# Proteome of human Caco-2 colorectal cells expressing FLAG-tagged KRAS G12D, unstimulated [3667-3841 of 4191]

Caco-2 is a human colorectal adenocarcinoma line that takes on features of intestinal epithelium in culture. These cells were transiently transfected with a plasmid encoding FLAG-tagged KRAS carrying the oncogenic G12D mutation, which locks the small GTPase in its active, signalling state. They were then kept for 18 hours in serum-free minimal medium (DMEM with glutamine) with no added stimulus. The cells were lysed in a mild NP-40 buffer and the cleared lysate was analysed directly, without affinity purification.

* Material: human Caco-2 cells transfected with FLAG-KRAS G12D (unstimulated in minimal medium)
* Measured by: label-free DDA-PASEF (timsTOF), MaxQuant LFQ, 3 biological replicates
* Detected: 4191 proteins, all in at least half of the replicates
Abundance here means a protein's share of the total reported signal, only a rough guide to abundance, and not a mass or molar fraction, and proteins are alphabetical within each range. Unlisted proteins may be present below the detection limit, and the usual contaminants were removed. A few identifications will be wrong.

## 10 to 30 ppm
* BRCA1-A complex subunit Abraxas 1 (ABRAXAS1) [Q6UWZ7]
* Agrin (AGRN) [O00468]
* A-kinase anchor protein 13 (AKAP13) [Q12802]
* Anaphase-promoting complex subunit 5 (ANAPC5) [Q9UJX4]
* Serine/threonine-protein phosphatase 6 regulatory ankyrin repeat subunit A (ANKRD28) [O15084]
* Brefeldin A-inhibited guanine nucleotide-exchange protein 1 (ARFGEF1) [Q9Y6D6]
* Rho GTPase-activating protein 27 (ARHGAP27) [Q6ZUM4]
* Rho GTPase-activating protein 5 (ARHGAP5) [Q13017]
* ADP-ribosylation factor-like protein 3 (ARL3) [P36405]
* Armadillo-like helical domain-containing protein 3 (ARMH3) [Q5T2E6]
* Activating signal cointegrator 1 complex subunit 2 (ASCC2) [Q9H1I8]
* Activating transcription factor 7-interacting protein 1 (ATF7IP) [Q6VMQ6]
* V-type proton ATPase subunit d 1 (ATP6V0D1) [P61421]
* V-type proton ATPase subunit d 2 (ATP6V0D2) [Q8N8Y2]
* V-type proton ATPase subunit F (ATP6V1F) [Q16864]
* Beta-2-microglobulin (B2M) [P61769]
* BAG family molecular chaperone regulator 3 (BAG3) [O95817]
* Ribosome biogenesis protein BMS1 homolog (BMS1) [Q14692]
* Golgi-resident adenosine 3',5'-bisphosphate 3'-phosphatase (BPNT2) [Q9NX62]
* Nucleosome-remodeling factor subunit BPTF (BPTF) [Q12830]
* Uncharacterized protein C1orf198 (C1orf198) [Q9H425]
* Uncharacterized protein C6orf132 (C6orf132) [Q5T0Z8]
* UPF0488 protein C8orf33 (C8orf33) [Q9H7E9]
* Splicing factor Cactin (CACTIN) [Q8WUQ7]
* Protein CASC3 (CASC3) [O15234]
* Coiled-coil domain-containing protein 137 (CCDC137) [Q6PK04]
* Serine/threonine-protein kinase MRCK gamma (CDC42BPG) [Q6DT37]
* Chromodomain Y-like protein (CDYL) [Q9Y232]
* Centrosomal protein of 76 kDa (CEP76) [Q8TAP6]
* Chromosome alignment-maintaining phosphoprotein 1 (CHAMP1) [Q96JM3]
* Serine/threonine-protein kinase Chk2 (CHEK2) [O96017]
* Carboxymethylenebutenolidase homolog (CMBL) [Q96DG6]
* CCR4-NOT transcription complex subunit 11 (CNOT11) [Q9UKZ1]
* Conserved oligomeric Golgi complex subunit 1 (COG1) [Q8WTW3]
* NADPH-dependent 3-demethoxyubiquinone 3-hydroxylase, mitochondrial (COQ7) [Q99807]
* Death-associated protein kinase 3 (DAPK3) [O43293]
* Probable ATP-dependent RNA helicase DDX49 (DDX49) [Q9Y6V7]
* Deoxyhypusine synthase (DHPS) [P49366]
* Dedicator of cytokinesis protein 10 (DOCK10) [Q96BY6]
* Zinc finger protein ubi-d4 (DPF2) [Q92785]
* E2F-associated phosphoprotein (EAPP) [Q56P03]
* Endothelin-converting enzyme 1 (ECE1) [P42892]
* Protein ECT2 (ECT2) [Q9H8V3]
* Epidermal growth factor receptor (EGFR) [P00533]
* E1A-binding protein p400 (EP400) [Q96L91]
* Epidermal growth factor receptor substrate 15 (EPS15) [P42566]
* 3'-5' exoribonuclease 1 (ERI1) [Q8IV48]
* Endoplasmic reticulum metallopeptidase 1 (ERMP1) [Q7Z2K6]
* Exosome complex component RRP46 (EXOSC5) [Q9NQT4]
* 40-kDa huntingtin-associated protein (F8A1) [P23610]
* Constitutive coactivator of PPAR-gamma-like protein 1 (FAM120A) [Q9NZB2]
* Ferrochelatase, mitochondrial (FECH) [P22830]
* Folliculin (FLCN) [Q8NFG4]
* Lysosomal alpha-glucosidase (GAA) [P10253]
* Large ribosomal subunit protein mL64 (GADD45GIP1) [Q8TAE8]
* Ribosome-releasing factor 2, mitochondrial (GFM2) [Q969S9]
* Glypican-3 (GPC3) [P51654]
* Glutathione peroxidase 7 (GPX7) [Q96SL4]
* Glutathione S-transferase theta-2B (GSTT2B/GSTT2) [P0CG30]
* G2 and S phase-expressed protein 1 (GTSE1) [Q9NYZ3]
* Intracellular hyaluronan-binding protein 4 (HABP4) [Q5JVS0]
* E3 ubiquitin-protein ligase HECTD3 (HECTD3) [Q5T447]
* 3 beta-hydroxysteroid dehydrogenase/Delta 5-->4-isomerase type 1 (HSD3B1/HSD3B2) [P14060]
* Inactive hydroxysteroid dehydrogenase-like protein 1 (HSDL1) [Q3SXM5]
* Checkpoint protein HUS1 (HUS1) [O60921]
* Interleukin-6 receptor subunit beta (IL6ST) [P40189]
* MICOS complex subunit MIC60 (IMMT) [Q16891]
* KN motif and ankyrin repeat domain-containing protein 1 (KANK1) [Q14678]
* Histone acetyltransferase KAT7 (KAT7) [O95251]
* Lysine-specific demethylase 3A (KDM3A) [Q9Y4C1]
* Kinesin-like protein KIF3B (KIF3B) [O15066]
* Kinase suppressor of Ras 1 (KSR1) [Q8IVT5]
* Ragulator complex protein LAMTOR2 (LAMTOR2) [Q9Y2Q5]
* LIM domain and actin-binding protein 1 (LIMA1) [Q9UHB6]
* Leucine zipper protein 1 (LUZP1) [Q86V48]
* E3 ubiquitin-protein transferase MAEA (MAEA) [Q7L5Y9]
* Mucosa-associated lymphoid tissue lymphoma translocation protein 1 (MALT1) [Q9UDY8]
* Mannosyl-oligosaccharide 1,2-alpha-mannosidase IA (MAN1A1) [P33908]
* Beta-mannosidase (MANBA) [O00462]
* Microtubule-associated protein 1S (MAP1S) [Q66K74]
* Dual specificity mitogen-activated protein kinase kinase 7 (MAP2K7) [O14733]
* MAP7 domain-containing protein 2 (MAP7D2) [Q96T17]
* Myc-associated zinc finger protein (MAZ) [P56270]
* Mediator of RNA polymerase II transcription subunit 24 (MED24) [O75448]
* N(6)-adenosine-methyltransferase catalytic subunit METTL3 (METTL3) [Q86U44]
* Alpha-1,3-mannosyl-glycoprotein 2-beta-N-acetylglucosaminyltransferase (MGAT1) [P26572]
* Alpha-1,6-mannosyl-glycoprotein 2-beta-N-acetylglucosaminyltransferase (MGAT2) [Q10469]
* Multiple inositol polyphosphate phosphatase 1 (MINPP1) [Q9UNW1]
* Mitotic interactor and substrate of PLK1 (MISP) [Q8IVT2]
* Molybdopterin synthase catalytic subunit (MOCS2) [O96007]
* MORC family CW-type zinc finger protein 3 (MORC3) [Q14149]
* Unconventional myosin-Ic (MYO1C) [O00159]
* Arylamine N-acetyltransferase 1 (NAT1) [P18440]
* Neuron navigator 2 (NAV2) [Q8IVL1]
* NADH dehydrogenase [ubiquinone] 1 alpha subcomplex assembly factor 3 (NDUFAF3) [Q9BU61]
* Protein NEDD1 (NEDD1) [Q8NHV4]
* Neudesin (NENF) [Q9UMX5]
* NF-kappa-B-repressing factor (NKRF) [O15226]
* Nitric oxide-associated protein 1 (NOA1) [Q8NC60]
* Nucleolar protein 6 (NOL6) [Q9H6R4]
* NTF2-related export protein 1 (NXT1) [Q9UKK6]
* Protein mono-ADP-ribosyltransferase PARP14 (PARP14) [Q460N5]
* Pericentrin (PCNT) [O95613]
* Prenylcysteine oxidase 1-like (PCYOX1L) [Q8NBM8]
* Phosducin-like protein (PDCL) [Q13371]
* All trans-polyprenyl-diphosphate synthase PDSS2 (PDSS2) [Q86YH6]
* PHD finger protein 3 (PHF3) [Q92576]
* Phosphoinositide 3-kinase regulatory subunit 4 (PIK3R4) [Q99570]
* Phospholipase A-2-activating protein (PLAA) [Q9Y263]
* DNA-directed RNA polymerases I and III subunit RPAC2 (POLR1D) [P0DPB6]
* DNA-directed RNA polymerase II subunit RPB7 (POLR2G) [P62487]
* Protein phosphatase 1A (PPM1A) [P35813]
* Protein regulator of cytokinesis 1 (PRC1) [O43663]
* Putative peptidyl-tRNA hydrolase PTRHD1 (PTRHD1) [Q6GMV3]
* Securin (PTTG1/PTTG2) [O95997]
* Pumilio homolog 3 (PUM3) [Q15397]
* Glutaminyl-peptide cyclotransferase-like protein (QPCTL) [Q9NXS2]
* Queuine tRNA-ribosyltransferase accessory subunit 2 (QTRT2) [Q9H974]
* Ras-related protein Rab-12 (RAB12) [Q6IQ22]
* Rab9 effector protein with kelch motifs (RABEPK) [Q7Z6M1]
* Geranylgeranyl transferase type-2 subunit beta (RABGGTB) [P53611]
* RalA-binding protein 1 (RALBP1) [Q15311]
* Ral GTPase-activating protein subunit beta (RALGAPB) [Q86X10]
* RBBP8 N-terminal-like protein (RBBP8NL) [Q8NC74]
* RNA-binding protein 15 (RBM15) [Q96T37]
* Probable RNA-binding protein 23 (RBM23) [Q86U06]
* Regulator of G-protein signaling 10 (RGS10) [O43665]
* E3 ubiquitin-protein ligase RING1 (RING1) [Q06587]
* E3 ubiquitin-protein ligase RNF213 (RNF213) [Q63HN8]
* E3 ubiquitin-protein ligase RNF25 (RNF25) [Q96BH1]
* Regulatory-associated protein of mTOR (RPTOR) [Q8N122]
* Pseudouridylate synthase RPUSD2 (RPUSD2) [Q8IZ73]
* Protein S100-A14 (S100A14) [Q9HCY8]
* Histone deacetylase complex subunit SAP18 (SAP18) [O00422]
* Methanethiol oxidase (SELENBP1) [Q13228]
* Vesicle transport protein SFT2C (SFT2D3) [Q587I9]
* Serine/threonine-protein kinase SIK3 (SIK3) [Q9Y2K2]
* Long-chain fatty acid transport protein 4 (SLC27A4) [Q6P1M0]
* Solute carrier family 35 member F6 (SLC35F6) [Q8N357]
* SWI/SNF-related matrix-associated actin-dependent regulator of chromatin subfamily D member 1 (SMARCD1) [Q96GM5]
* Nonsense-mediated mRNA decay factor SMG8 (SMG8) [Q8ND04]
* Suppressor of tumorigenicity 14 protein (ST14) [Q9Y5Y6]
* SURP and G-patch domain-containing protein 1 (SUGP1) [Q8IWZ8]
* Small ubiquitin-related modifier 3 (SUMO3) [P55854]
* SUN domain-containing protein 2 (SUN2) [Q9UH99]
* TAF6-like RNA polymerase II p300/CBP-associated factor-associated factor 65 kDa subunit 6L (TAF6L) [Q9Y6J9]
* Transcription initiation factor TFIID subunit 9 (TAF9/TAF9B) [Q16594]
* Tax1-binding protein 1 (TAX1BP1) [Q86VP1]
* Transducin beta-like protein 3 (TBL3) [Q12788]
* Transmembrane protein 87B (TMEM87B) [Q96K49]
* Torsin-1A-interacting protein 1 (TOR1AIP1) [Q5JTV8]
* Tumor protein D53 (TPD52L1) [Q16890]
* Trafficking protein particle complex subunit 4 (TRAPPC4) [Q9Y296]
* E3 ubiquitin-protein ligase TRIM56 (TRIM56) [Q9BRZ2]
* tRNA (uracil-5-)-methyltransferase homolog A (TRMT2A) [Q8IZ69]
* Tetraspanin-14 (TSPAN14) [Q8NG11]
* Tetratricopeptide repeat protein 17 (TTC17) [Q96AE7]
* Uveal autoantigen with coiled-coil domains and ankyrin repeats (UACA) [Q9BZF9]
* Ubiquitin-conjugating enzyme E2 G1 (UBE2G1) [P62253]
* Ubiquinol-cytochrome c reductase complex assembly factor 2 (UQCC2) [Q9BRT2]
* Up-regulator of cell proliferation (URGCP) [Q8TCY9]
* Ubiquitin carboxyl-terminal hydrolase 16 (USP16) [Q9Y5T5]
* Ubiquitin carboxyl-terminal hydrolase 34 (USP34) [Q70CQ2]
* Ubiquitin carboxyl-terminal hydrolase 48 (USP48) [Q86UV5]
* U3 small nucleolar RNA-associated protein 6 homolog (UTP6) [Q9NYH9]
* Vitamin K epoxide reductase complex subunit 1-like protein 1 (VKORC1L1) [Q8N0U8]
* Vacuolar protein sorting-associated protein 37B (VPS37B) [Q9H9H4]
* WD repeat-containing protein 3 (WDR3) [Q9UNX4]
* WD repeat-containing protein 62 (WDR62) [O43379]
* Telomerase Cajal body protein 1 (WRAP53) [Q9BUR4]
* Pre-mRNA-splicing regulator WTAP (WTAP) [Q15007]
* Zinc finger CCCH domain-containing protein 7B (ZC3H7B) [Q9UGR2]
* Zinc finger CCHC domain-containing protein 3 (ZCCHC3) [Q9NUD5]
* Zinc finger MYM-type protein 2 (ZMYM2) [Q9UBW7]
* Zinc finger protein 195 (ZNF195) [O14628]